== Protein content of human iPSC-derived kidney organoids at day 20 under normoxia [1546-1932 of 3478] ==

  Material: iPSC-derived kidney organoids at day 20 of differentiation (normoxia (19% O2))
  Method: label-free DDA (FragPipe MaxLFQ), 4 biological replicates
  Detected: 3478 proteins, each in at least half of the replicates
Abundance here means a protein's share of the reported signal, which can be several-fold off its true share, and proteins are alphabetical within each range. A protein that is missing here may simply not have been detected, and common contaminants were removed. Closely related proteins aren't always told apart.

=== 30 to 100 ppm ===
symbol	protein id
ABCE1	P61221
ABCF1	Q8NE71
ABCF2	Q9UG63
ABHD11	Q8NFV4
ABHD14B	Q96IU4
ABI1	Q8IZP0
ACADM	P11310
ACOT1	Q86TX2
ACOT7	O00154
ADAM10	O14672
ADAMTS1	Q9UHI8
ADNP	Q9H2P0
ADPRS	Q9NX46
ADRM1	Q16186
ADSS2	P30520
AIF1	P55008
AIF1L	Q9BQI0
AIP	O00170
AK4	P27144
ALAD	P13716
ALDH16A1	Q8IZ83
ALDH1B1	P30837
AMPD2	Q01433
AP1M1	Q9BXS5
APOE	P02649
APP	P05067
ARPC1A	Q92747
ARPIN	Q7Z6K5
ASH2L	Q9UBL3
ASS1	P00966
ATP1B3	P54709
ATP2B4	P23634
ATP5PB	P24539
ATP6V1E1	P36543
BAG6	P46379
BCAP31	P51572
BLVRB	P30043
BPHL	Q86WA6
BPNT1	O95861
BRK1	Q8WUW1
CAD	P27708
CASP6	P55212
CAT	P04040
CBFB	Q13951
CCDC134	Q9H6E4
CD2AP	Q9Y5K6
CD59	P13987
CD63	P08962
CDC42EP4	Q9H3Q1
CDK11B	P21127
CDKN2AIP	Q9NXV6
CERS2	Q96G23
CFL2	Q9Y281
CGGBP1	Q9UFW8
CKAP5	Q14008
CLPP	Q16740
CLTB	P09497
CMAS	Q8NFW8
CNPY4	Q8N129
COL3A1	P02461
COMMD9	Q9P000
COPG1	Q9Y678
CORO7	P57737
COX6C	P09669
CPSF3	Q9UKF6
CPVL	Q9H3G5
CREB1	P16220
CRYL1	Q9Y2S2
CTNNBL1	Q8WYA6
CTPS1	P17812
CTPS2	Q9NRF8
CTSA	P10619
CUL3	Q13618
DAB2	P98082
DACH1	Q9UI36
DAG1	Q14118
DCHS1	Q96JQ0
DCTD	P32321
DCTN3	O75935
DCXR	Q7Z4W1
DDX23	Q9BUQ8
DDX39A	O00148
DDX41	Q9UJV9
DLG1	Q12959
DNMT3A	Q9Y6K1
DOCK7	Q96N67
DRG1	Q9Y295
DUSP3	P51452
DYNLT1	P63172
ECI2	O75521
EDC4	Q6P2E9
EFEMP2	O95967
EFNB1	P98172
EIF2B5	Q13144
EIF3H	O15372
EIF4G2	P78344
EIF5B	O60841
EMID1	Q96A84
ENAH	Q8N8S7
EPB41L1	Q9H4G0
EPB41L5	Q9HCM4
EPHB3	P54753
EPHX2	P34913
EPN1	Q9Y6I3
ERGIC1	Q969X5
ERO1A	Q96HE7
EXOSC4	Q9NPD3
EXOSC6	Q5RKV6
F11R	Q9Y624
FAF2	Q96CS3
FARSA	Q9Y285
FARSB	Q9NSD9
FBLN2	P98095
FBN3	Q75N90
FERMT2	Q96AC1
FHL1	Q13642
FIS1	Q9Y3D6
FKBP5	Q13451
FKBP7	Q9Y680
FLOT2	Q14254
FLRT3	Q9NZU0
FRAS1	Q86XX4
FTO	Q9C0B1
FUCA2	Q9BTY2
FXN	Q16595
GADD45GIP1	Q8TAE8
GALE	Q14376
GAR1	Q9NY12
GCA	P28676
GIT1	Q9Y2X7
GLIPR2	Q9H4G4
GM2A	P17900
GNAS	P63092
GNG2	P59768
GNL3	Q9BVP2
GORASP2	Q9H8Y8
GPX7	Q96SL4
GPX8	Q8TED1
GRN	P28799
GSK3B	P49841
GTF2F1	P35269
GTF2F2	P13984
GTPBP1	O00178
H2AC4	P04908
HADHB	P55084
HAGH	Q16775
HAPLN1	P10915
HDAC6	Q9UBN7
HDHD3	Q9BSH5
HGS	O14964
HMGCL	P35914
HPF1	Q9NWY4
HSPA2	P54652
HTATSF1	O43719
IDH3A	P50213
IFITM1	P13164
IFT27	Q9BW83
IGSF1	Q8N6C5
IMMT	Q16891
IPO9	Q96P70
IRF2BP1	Q8IU81
IRGQ	Q8WZA9
ISG15	P05161
ISLR	O14498
ISOC2	Q96AB3
KANK2	Q63ZY3
KDM3B	Q7LBC6
KLC1	Q07866
KLC4	Q9NSK0
KPNA2	P52292
LAMA4	Q16363
LAMB2	P55268
LAMTOR3	Q9UHA4
LAS1L	Q9Y4W2
LIG3	P49916
LIN7C	Q9NUP9
LPP	Q93052
LRPAP1	P30533
LSM12	Q3MHD2
LZTFL1	Q9NQ48
M6PR	P20645
MAN2B1	O00754
MAN2C1	Q9NTJ4
MAP1LC3A	Q9H492
MAP1S	Q66K74
MAP2	P11137
MAP2K2	P36507
MAPK1	P28482
MAPRE2	Q15555
MBD3	O95983
MEAK7	Q6P9B6
METAP2	P50579
METTL3	Q86U44
MGMT	P16455
MMP14	P50281
MOB4	Q9Y3A3
MRE11	P49959
MRPL17	Q9NRX2
MRPL32	Q9BYC8
MRPL49	Q13405
MSI1	O43347
MTA2	O94776
MTREX	P42285
MVK	Q03426
MYL6B	P14649
NAE1	Q13564
NAGK	Q9UJ70
NAT10	Q9H0A0
NCALD	P61601
NCAM1	P13591
NCBP2	P52298
NCKAP1	Q9Y2A7
NCSTN	Q92542
NDRG2	Q9UN36
NDUFA12	Q9UI09
NDUFB11	Q9NX14
NDUFB3	O43676
NDUFB9	Q9Y6M9
NDUFS4	O43181
NDUFS5	O43920
NDUFV3	P56181
NECAP2	Q9NVZ3
NEFM	P07197
NELFA	Q9H3P2
NHERF2	Q15599
NHLRC2	Q8NBF2
NHP2	Q9NX24
NIBAN2	Q96TA1
NMT1	P30419
NPLOC4	Q8TAT6
NPNT	Q6UXI9
NR2F2	P24468
NSUN2	Q08J23
NTPCR	Q9BSD7
NUBP1	P53384
NUCB2	P80303
NUDT9	Q9BW91
NUP35	Q8NFH5
NUP43	Q8NFH3
OCIAD1	Q9NX40
PALLD	Q8WX93
PARVA	Q9NVD7
PAX8	Q06710
PAXX	Q9BUH6
PBLD	P30039
PBRM1	Q86U86
PBX1	P40424
PCYOX1	Q9UHG3
PDLIM2	Q96JY6
PDS5B	Q9NTI5
PDZK1	Q5T2W1
PEA15	Q15121
PEF1	Q9UBV8
PEPD	P12955
PFKP	Q01813
PGP	A6NDG6
PHC2	Q8IXK0
PHF6	Q8IWS0
PI4K2A	Q9BTU6
PITPNA	Q00169
PITPNB	P48739
PLIN2	Q99541
PLOD3	O60568
POLD3	Q15054
POLR2A	P24928
POLR2C	P19387
POLR2E	P19388
POR	P16435
POSTN	Q15063
PPAT	Q06203
PPIL1	Q9Y3C6
PPM1A	P35813
PPP1R12A	O14974
PPP4C	P60510
PPP4R3A	Q6IN85
PRAF2	O60831
PRCC	Q92733
PRMT5	O14744
PRPF31	Q8WWY3
PRPSAP2	O60256
PRXL2A	Q9BRX8
PSMD8	P48556
PSMD9	O00233
PTBP3	O95758
PTGFRN	Q9P2B2
PTPN11	Q06124
PTRHD1	Q6GMV3
PUM1	Q14671
PURA	Q00577
PWP2	Q15269
QRICH1	Q2TAL8
RAB10	P61026
RAB5B	P61020
RAD21	O60216
RAD23A	P54725
RAMAC	Q9BTL3
RAVER1	Q8IY67
RAVER2	Q9HCJ3
RBBP6	Q7Z6E9
RBM10	P98175
RNF2	Q99496
RNF40	O75150
RPRD1A	Q96P16
RTF1	Q92541
S100A16	Q96FQ6
SAMHD1	Q9Y3Z3
SAP30BP	Q9UHR5
SCAF1	Q9H7N4
SCAMP1	O15126
SCLY	Q96I15
SCRN2	Q96FV2
SDC1	P18827
SEC24C	P53992
SERPINB6	P35237
SHPK	Q9UHJ6
SLC35A4	L0R6Q1
SMAD2	Q15796
SMARCA5	O60264
SMARCD1	Q96GM5
SNAPIN	O95295
SPAG7	O75391
SPATS2L	Q9NUQ6
SPCS2	Q15005
SPCS3	P61009
SPIN1	Q9Y657
SPTBN2	O15020
SRP68	Q9UHB9
SRP72	O76094
SRSF4	Q08170
SSBP3	Q9BWW4
SSU72	Q9NP77
STARD10	Q9Y365
STAT1	P42224
STAU1	O95793
STK24	Q9Y6E0
STK26	Q9P289
STK39	Q9UEW8
STT3A	P46977
STX12	Q86Y82
SUCLA2	Q9P2R7
SUMO1	P63165
SVIL	O95425
TBC1D9B	Q66K14
TBL1XR1	Q9BZK7
TERF2IP	Q9NYB0
TFCP2	Q12800
THBS1	P07996
THOP1	P52888
THSD7A	Q9UPZ6
TIAL1	Q01085
TIMM9	Q9Y5J7
TLE1	Q04724
TM9SF2	Q99805
TMA16	Q96EY4
TMA7	Q9Y2S6
TMED1	Q13445
TMED4	Q7Z7H5
TMED7	Q9Y3B3
TMEM33	P57088
TMEM43	Q9BTV4
TOM1	O60784
TOMM34	Q15785
TPD52	P55327
TPP2	P29144
TSG101	Q99816
TTC38	Q5R3I4
TXLNA	P40222
UBFD1	O14562
UBR5	O95071
UCHL5	Q9Y5K5
UGGT1	Q9NYU2
UPF1	Q92900
UQCC2	Q9BRT2
VAMP3	Q15836
VAV2	P52735
VPS26A	O75436
VPS4A	Q9UN37
VRK1	Q99986
WASF2	Q9Y6W5
WBP11	Q9Y2W2
WDR82	Q6UXN9
XAB2	Q9HCS7
XPO7	Q9UIA9
XRCC1	P18887
ZC3H15	Q8WU90
ZNF185	O15231
ZNF512	Q96ME7